**SF3A3 – Splicing factor 3a subunit 3 in Chlorocebus sabaeus [A0A0D9S7Q4]**

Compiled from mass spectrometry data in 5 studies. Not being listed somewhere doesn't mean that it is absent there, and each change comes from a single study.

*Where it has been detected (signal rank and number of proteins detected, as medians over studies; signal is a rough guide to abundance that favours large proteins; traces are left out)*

  COS-7 cells — rank 1200 of 7900 (1 study)
  Vero E6 cells (Chlorocebus sabaeus with Severe acute respiratory syndrome coronavirus 2) — rank 1000 of 4300 (4 studies, 430 to 4100)
  Vero E6 cells — rank 2300 of 5100 (2 studies, 500 to 4000)